Title: Arabidopsis thaliana seedling nuclear proteins captured by immobilized AtGRP7 RNA versus empty beads

AtGRP7 (glycine-rich RNA-binding protein 7) is a circadian clock-regulated RNA-binding protein whose mRNA is among the most abundant in Arabidopsis. Here, untranslated-region sequences of the AtGRP7 transcript were transcribed in vitro, immobilized on beads and incubated with a nucleoplasmic protein extract. Beads without RNA served as the background control, so proteins retained more strongly by the RNA bait are candidate binders of the AtGRP7 transcript.

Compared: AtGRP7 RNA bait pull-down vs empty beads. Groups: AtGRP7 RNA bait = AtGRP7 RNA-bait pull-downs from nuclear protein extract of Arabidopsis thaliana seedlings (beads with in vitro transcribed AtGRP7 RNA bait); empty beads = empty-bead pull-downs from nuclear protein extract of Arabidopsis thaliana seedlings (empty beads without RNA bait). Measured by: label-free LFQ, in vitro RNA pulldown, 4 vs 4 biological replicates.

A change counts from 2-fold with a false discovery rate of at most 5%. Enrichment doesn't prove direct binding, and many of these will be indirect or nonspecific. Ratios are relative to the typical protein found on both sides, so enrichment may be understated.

Of 877 proteins tested, 207 were enriched.

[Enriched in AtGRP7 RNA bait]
CP29B RNA-binding protein CP29B, chloroplastic | 1300×
CP29A 29 kDa ribonucleoprotein, chloroplastic | 1000×
NFD2 Protein NUCLEAR FUSION DEFECTIVE 2 | 320×
At1g27090 glycine-rich protein | 280×
UPF1 Regulator of nonsense transcripts 1 homolog | 150×
CP31A 31 kDa ribonucleoprotein, chloroplastic | 150×
AGO1 Protein argonaute 1 | 140×
At1g55890 Small ribosomal subunit protein mS78 (rPPR3a) | 110×
AT1G01080 RNA-binding (RRM/RBD/RNP motifs) family protein | 78×
At5g23400 Leucine-rich repeat (LRR) family protein | 58×
At1g02150 Pentatricopeptide repeat-containing protein At1g02150 | 57×
PMDH2 Malate dehydrogenase 2, peroxisomal | 56×
AT1G29250.1 Alba DNA/RNA-binding protein | 49×
BPG2 GTP-binding protein BRASSINAZOLE INSENSITIVE PALE GREEN 2, chloroplastic | 40×
EMB2001 GTP-binding protein At2g22870 | 34×
At3g12800 Peroxisomal 2,4-dienoyl-CoA reductase [(3E)-enoyl-CoA-producing] | 23×
RNJ Ribonuclease J | 18×
RSZ22A Serine/arginine-rich splicing factor RSZ22A | 16×
PRORP1 Proteinaceous RNase P 1, chloroplastic/mitochondrial | 14×
AT1G80770.1 P-loop containing nucleoside triphosphate hydrolases superfamily protein | 14×
AT3G55220.1 Cleavage and polyadenylation specificity factor (CPSF) A subunit protein | 12×
At1g33590 Leucine-rich repeat (LRR) family protein | 12×
At5g64270 splicing factor, putative | 11×
At2g03270 DNA-binding protein, putative | 10×
CRYD Cryptochrome DASH, chloroplastic/mitochondrial | 10×
EBP1 ERBB-3 BINDING PROTEIN 1 | 9.8×
RBG8 Glycine-rich RNA-binding protein 8 | 9.7×
EXL4 Protein EXORDIUM-like 4 | 9.4×
SBT1.6 Subtilisin-like protease SBT1.6 | 9.1×
At2g21440 RNA-binding (RRM/RBD/RNP motifs) family protein | 9×
AT1G07930 GTP binding Elongation factor Tu family protein | 8.8×
RZ1A Glycine-rich RNA-binding protein RZ1A | 8.8×
RH14 DEAD-box ATP-dependent RNA helicase 14 | 8.7×
LPR2 Multicopper oxidase LPR2 | 8.4×
SBT1.3 Subtilisin-like protease SBT1.3 | 8.3×
AT5G21105 Plant L-ascorbate oxidase | 8.3×
EXL2 Protein EXORDIUM-like 2 | 8.3×
At2g18510 RNA-binding (RRM/RBD/RNP motifs) family protein | 8.3×
AT4G21660 proline-rich spliceosome-associated (PSP) family protein | 8.1×
At4g24780 Probable pectate lyase 18 | 7.7×
EXPA6 Expansin-A6 | 7.5×
BDX Protein BIIDXI | 7.5×
ALT3 Acyl-acyl carrier protein thioesterase ATL3, chloroplastic | 7.4×
At5g12940 Leucine-rich repeat (LRR) family protein | 7.3×
PETs Polyprotein of EF-Ts, chloroplastic | 7×
NDPK3 Nucleoside diphosphate kinase III, chloroplastic/mitochondrial | 7×
AT4G24270 EMBRYO DEFECTIVE 140 | 6.9×
AT1G03230.1 Eukaryotic aspartyl protease family protein | 6.7×
At5g63180 Probable pectate lyase 22 | 6.4×
RS41 Serine/arginine-rich splicing factor RS41 | 6.2×
RBG7 Glycine-rich RNA-binding protein 7 | 6.1×
At5g18430 GDSL esterase/lipase At5g18430 | 6.1×
TOC159 Translocase of chloroplast 159, chloroplastic | 5.9×
AT3G25700 Eukaryotic aspartyl protease family protein | 5.8×
At1g33600 Leucine-rich repeat (LRR) family protein | 5.7×
EXPA10/EXPA9 Expansin-A10 | 5.6×
SCPL45 Serine carboxypeptidase-like 45 | 5.5×
SCPL46 Serine carboxypeptidase-like 46 | 5.5×
At3g55430 O-Glycosyl hydrolases family 17 protein | 5.4×
THRRS Threonine--tRNA ligase, mitochondrial 1 | 5.2×
AT3G16230 Predicted eukaryotic LigT | 5.2×
At2g34810 Berberine bridge enzyme-like 16 | 5.1×
At1g21670 LOCATED IN: cell wall, plant-type cell wall | 5×
HTH Protein HOTHEAD | 4.8×
BXL1 Beta-D-xylosidase 1 | 4.8×
PED1 3-ketoacyl-CoA thiolase 2, peroxisomal | 4.8×
GER3 Germin-like protein subfamily 3 member 3 | 4.7×
EXPA1 Expansin-A1 | 4.5×
At1g78820 EP1-like glycoprotein 1 | 4.3×
AT1G49670.1 ARP protein (REF) | 4.3×
At5g44400 Berberine bridge enzyme-like 26 | 4.3×
AT2G03640 Nuclear transport factor 2 (NTF2) family protein with RNA binding (RRM-RBD-RNP motifs) domain | 4.2×
EXL5 Protein EXORDIUM-like 5 | 4.2×
CuAOalpha2 Amine oxidase [copper-containing] alpha 2, peroxisomal | 4.2×
BGAL1 Beta-galactosidase 1 | 4.2×
LPR1 Multicopper oxidase LPR1 | 4.1×
AIR3 Subtilisin-like protease SBT5.3 | 4.1×
CSY2 Citrate synthase 2, peroxisomal | 4.1×
LRX3 Leucine-rich repeat extensin-like protein 3 | 4×
SBT1.8 Subtilisin-like protease SBT1.8 | 3.8×
TOC34 Translocase of chloroplast 34, chloroplastic | 3.7×
At1g04170 eukaryotic translation initiation factor 2 gamma subunit | 3.7×
HEXO3 Beta-hexosaminidase 3 | 3.7×
At5g46070 Guanylate-binding family protein | 3.7×
EXO Protein EXORDIUM | 3.7×
At1g49750 Leucine-rich repeat (LRR) family protein | 3.6×
AGAL2 Alpha-galactosidase 2 | 3.5×
KOR Endoglucanase 25 | 3.5×
At1g33811 GDSL esterase/lipase At1g33811 | 3.4×
AT5G11480.1 P-loop containing nucleoside triphosphate hydrolases superfamily protein | 3.4×
EXL3 Protein EXORDIUM-like 3 | 3.4×
At3g22120 cell wall-plasma membrane linker protein | 3.2×
EIF2B Eukaryotic translation initiation factor 2 subunit beta | 3.2×
At5g07030 Eukaryotic aspartyl protease family protein | 3.2×
At3g07010 Probable pectate lyase 8 | 3.2×
At1g04680 Probable pectate lyase 1 | 3.2×
NANA Aspartic proteinase NANA, chloroplast | 3.1×
MAP2B Methionine aminopeptidase 2B | 3×
ISE2 DExH-box ATP-dependent RNA helicase DExH15 chloroplastic | 3×
RH26 DEAD-box ATP-dependent RNA helicase 26 | 3×
SE Serrate RNA effector molecule | 3×
At1g67750 Probable pectate lyase 5 | 3×
DIR20 Dirigent protein 20 | 2.9×
FLR1 Leucine-rich repeat protein FLOR 1 | 2.9×
At1g66520 formyltransferase, putative | 2.9×
SBT5.6 Subtilisin-like protease SBT5.6 | 2.9×
CRRSP38 Cysteine-rich repeat secretory protein 38 | 2.8×
RH7 DEAD-box ATP-dependent RNA helicase 7 | 2.8×
At2g38770 P-loop containing nucleoside triphosphate hydrolases superfamily protein | 2.8×
RH3 DEAD-box ATP-dependent RNA helicase 3, chloroplastic | 2.8×
At1g28600 GDSL esterase/lipase At1g28600 | 2.8×
At2g24280 alpha/beta-Hydrolases superfamily protein | 2.8×
AT1G70770.1 Protein of unknown function DUF2359, transmembrane | 2.8×
EHD1 EH domain-containing protein 1 | 2.7×
CRT3 Calreticulin-3 | 2.7×
At3g20820 Leucine-rich repeat (LRR) family protein | 2.7×
DIR7 Dirigent protein 7 | 2.7×
At4g25900 Galactose mutarotase-like superfamily protein | 2.7×
At1g66180 Eukaryotic aspartyl protease family protein | 2.7×
AED3 Aspartyl protease AED3 | 2.6×
VCS Enhancer of mRNA-decapping protein 4 | 2.6×
LRX4 Leucine-rich repeat extensin-like protein 4 | 2.6×
FUC95A Alpha-L-fucosidase 2 | 2.5×
At1g13690 (thale cress) hypothetical protein | 2.5×
EXPA3 Expansin-A3 | 2.5×
CEL1 Endoglucanase 8 | 2.5×
At5g35970 P-loop containing nucleoside triphosphate hydrolases superfamily protein | 2.5×
At5g19580 glyoxal oxidase-related protein | 2.4×
BGAL6 Beta-galactosidase 6 | 2.4×
DRG3 Developmentally-regulated G-protein 3 | 2.4×
At1g18440 Peptidyl-tRNA hydrolase, chloroplastic | 2.4×
ASP3 Aspartate aminotransferase 3, chloroplastic | 2.4×
AT5G44500 Small nuclear ribonucleoprotein family protein | 2.4×
At3g04650 FAD/NAD(P)-binding oxidoreductase family protein | 2.4×
GYRA DNA gyrase subunit A, chloroplastic/mitochondrial | 2.3×
SCPL42 Serine carboxypeptidase-like 42 | 2.3×
At3g02760 Histidine--tRNA ligase, cytoplasmic | 2.3×
LLP Lectin-like protein | 2.3×
SCPL24 Serine carboxypeptidase 24 | 2.3×
TOC33 Translocase of chloroplast 33, chloroplastic | 2.3×
GDCST Aminomethyltransferase, mitochondrial | 2.2×
AT2G10940 Bifunctional inhibitor/lipid-transfer protein/seed storage 2S albumin superfamily protein | 2.2×
PME68 Probable pectinesterase 68 | 2.2×
SCPL35 Serine carboxypeptidase-like 35 | 2.2×
PMEI3 Pectinesterase inhibitor 3 | 2.2×
VRN1 B3 domain-containing transcription factor VRN1 | 2.2×
AIM1 Peroxisomal fatty acid beta-oxidation multifunctional protein AIM1 | 2.1×
CRRSP55 Cysteine-rich repeat secretory protein 55 | 2.1×
FIB1 rRNA 2'-O-methyltransferase fibrillarin 1 | 2.1×
RLM3 Disease resistance protein RLM3 | 2.1×
U2AF35B/U2AF35A Splicing factor U2af small subunit B | 2.1×
At5g11420 BIIDXI-like protein At5g11420 | 2.1×
PRP4 Proline-rich protein 4 | 2.1×
GGT1 Glutathione hydrolase 1 | 2×
At1g56110 homolog of nucleolar protein NOP56 | 2×
At1g78830 EP1-like glycoprotein 2 | 2×
SCPL25 Serine carboxypeptidase-like 25 | 2×

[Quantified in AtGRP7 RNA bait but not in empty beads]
UBA2C UBP1-associated protein 2C | 4/4 replicates
AT4G09040 RNA-binding (RRM/RBD/RNP motifs) family protein | 4/4 replicates
At3g13160 Small ribosomal subunit protein mS79 (rPPR3b) | 4/4 replicates
UBA2A UBP1-associated protein 2A | 4/4 replicates
AT1G20220.1 Alba DNA/RNA-binding protein | 4/4 replicates
PMDH1 Malate dehydrogenase 1, peroxisomal | 4/4 replicates
At1g43190 Polypyrimidine tract-binding protein homolog 3 | 4/4 replicates
NTF2 Nuclear transport factor 2 | 4/4 replicates
At1g76010 Alba DNA/RNA-binding protein | 4/4 replicates
CAN2 Staphylococcal-like nuclease CAN2 | 4/4 replicates
At1g22330 RNA-binding (RRM/RBD/RNP motifs) family protein | 4/4 replicates
CP31B RNA-binding protein CP31B, chloroplastic | 4/4 replicates
AT3G25150 Nuclear transport factor 2 (NTF2) family protein with RNA binding (RRM-RBD-RNP motifs) domain | 4/4 replicates
ORC5 Origin of replication complex subunit 5 | 4/4 replicates
PURA1 Transcription factor Pur-alpha 1 | 4/4 replicates
At1g60000 RNA-binding (RRM/RBD/RNP motifs) family protein | 4/4 replicates
At5g15810 tRNA (guanine(26)-N(2))-dimethyltransferase 1 | 4/4 replicates
PAB2 Polyadenylate-binding protein 2 | 4/4 replicates
PHR1 Deoxyribodipyrimidine photo-lyase | 4/4 replicates
UBP1A Oligouridylate-binding protein 1A | 4/4 replicates
ML1 Protein MEI2-like 1 | 4/4 replicates
ML5 Protein MEI2-like 5 | 4/4 replicates
At2g33845 Nucleic acid-binding, OB-fold-like protein | 4/4 replicates
UBA1A UBP1-associated proteins 1A | 4/4 replicates
PEP RNA-binding KH domain-containing protein PEPPER | 4/4 replicates
UBP1B Oligouridylate-binding protein 1B | 4/4 replicates
UBA2B UBP1-associated protein 2B | 4/4 replicates
AT3G13224 RNA-binding (RRM/RBD/RNP motifs) family protein | 4/4 replicates
RBP45B Polyadenylate-binding protein RBP45B | 4/4 replicates
At2g34160 Uncharacterized protein At2g34160 | 4/4 replicates
RS31A Serine/arginine-rich splicing factor RS31A | 4/4 replicates
BRN1 RNA-binding protein BRN1 | 4/4 replicates
At4g14342/At3g23325 Uncharacterized protein At4g14342 | 4/4 replicates
LSM2 Sm-like protein LSM2 | 4/4 replicates
At2g47310 flowering time control protein-related / FCA gamma-related | 4/4 replicates
CFIS2 Pre-mRNA cleavage factor Im 25 kDa subunit 2 | 4/4 replicates
LA1 La protein 1 | 4/4 replicates
At5g14600 S-adenosyl-L-methionine-dependent methyltransferases superfamily protein | 4/4 replicates
PDE338 Protein PIGMENT DEFECTIVE 338, chloroplastic | 4/4 replicates
AT3G07810 RNA-binding (RRM/RBD/RNP motifs) family protein | 4/4 replicates
At4g22505 Bifunctional inhibitor/lipid-transfer protein/seed storage 2S albumin superfamily protein | 4/4 replicates
AT5G43020.1 Leucine-rich repeat protein kinase family protein | 4/4 replicates
AT2G45730.1 eukaryotic initiation factor 3 gamma subunit family protein | 4/4 replicates
At3g13150 Pentatricopeptide repeat-containing protein At3g13150 | 4/4 replicates
WHY1 Single-stranded DNA-binding protein WHY1, chloroplastic | 4/4 replicates
EIN2 Ethylene-insensitive protein 2 | 4/4 replicates
MTERF4 Transcription termination factor MTERF4, chloroplastic | 4/4 replicates
AT1G24090.1 RNase H family protein | 4/4 replicates
FLK Flowering locus K homology domain | 4/4 replicates
BXL5 Probable beta-D-xylosidase 5 | 4/4 replicates

The most strongly retained proteins are largely RNA-recognition-motif proteins: the chloroplast ribonucleoproteins CP29A, CP29B and CP31A, the UBP1-associated proteins UBA2A and UBA2C, UBP1B, and the AtGRP7 paralogue GRP8. Three ALBA family proteins are also enriched. Chloroplast proteins show that the extract is not purely nuclear, and in vitro binding to naked RNA need not reflect association in the living cell.